## Rattus norvegicus Chd5 (Chromodomain-helicase-DNA-binding protein 5) [D3ZD32]

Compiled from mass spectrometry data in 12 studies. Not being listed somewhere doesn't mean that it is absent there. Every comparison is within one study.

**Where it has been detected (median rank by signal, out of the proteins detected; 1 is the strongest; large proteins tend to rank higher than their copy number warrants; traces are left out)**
- INS-1 832/13 cells — no. 520 of 3200 (1 study)
- C6 cells — no. 460 of 1300 (1 study)
- NR8383 macrophages — no. 640 of 1300 (1 study)
- NR8383 cells — no. 660 of 1300 (1 study)
- testis — no. 1400 of 2900 (2 studies, 1200 to 1700)
- spleen — no. 1400 of 2600 (1 study)
- lung — no. 1500 of 2700 (1 study)
- kidney — no. 1500 of 2700 (1 study)
- frontal cortex — no. 2500 of 6700 (1 study)
- lateral septum — no. 2000 of 3800 (1 study)
- brain — no. 2100 of 3400 (2 studies, 1900 to 2400)
- cerebral cortex — no. 2700 of 3900 (1 study)
- neurointermediate lobe of pituitary — no. 4700 of 7800 (1 study)

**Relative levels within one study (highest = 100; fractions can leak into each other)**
- fractions of INS-1E cells: nucleus 100, membranes 21, whole 13

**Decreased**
- 3 h after oleic acid vs before treatment — lung tissue of rats — 1.8-fold (n=3)

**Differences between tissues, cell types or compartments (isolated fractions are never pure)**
- nucleus vs total lysate — Rattus norvegicus INS-1E cells — 7.4-fold higher (n=3)
- testis vs liver, both fresh frozen — Rattus norvegicus — 1.9-fold higher (n=4)